Title: Ketol-acid reductoisomerase (NADP(+)) (ilvC) in Pseudomonas putida

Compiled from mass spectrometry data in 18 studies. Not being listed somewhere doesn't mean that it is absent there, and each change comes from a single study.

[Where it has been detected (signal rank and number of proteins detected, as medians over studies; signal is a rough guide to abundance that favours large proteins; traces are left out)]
cultured cells — no. 43 of 2000 (17 studies, middle half 29 to 59)

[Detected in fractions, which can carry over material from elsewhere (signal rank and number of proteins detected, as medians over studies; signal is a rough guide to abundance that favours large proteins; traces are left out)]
cultured cells, culture medium — no. 77 of 470 (1 study)
cultured cells, membranes — no. 300 of 2400 (1 study)

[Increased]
isoprenol vs no isoprenol — Pseudomonas putida KT2440 strain HGL0640 cultured in M9 glucose medium — 1.9-fold (n=3)

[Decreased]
evolved strain LSM1 vs parental strain JE3692, both in high sugar mixture medium — cells of engineered Pseudomonas putida KT2440 strains — 1.7-fold (n=4)
CRISPRi PP_0368+PP_0751+PP_0812+PP_0815 vs control strain — Pseudomonas putida KT2440 CRISPRi strains engineered for isoprenol production — 1.6-fold (n=3)
CRISPRi PP_0368+PP_0812+PP_0813+PP_0815 vs control strain — Pseudomonas putida KT2440 CRISPRi strains engineered for isoprenol production — 1.6-fold (n=3)
CRISPRi PP_0751+PP_0814+PP_4189 vs control strain — Pseudomonas putida KT2440 CRISPRi strains engineered for isoprenol production — 1.5-fold (n=3)
CRISPRi PP_0751+PP_0815+PP_4189 vs control strain — Pseudomonas putida KT2440 CRISPRi strains engineered for isoprenol production — 1.7-fold (n=3); this study has 6 more such comparisons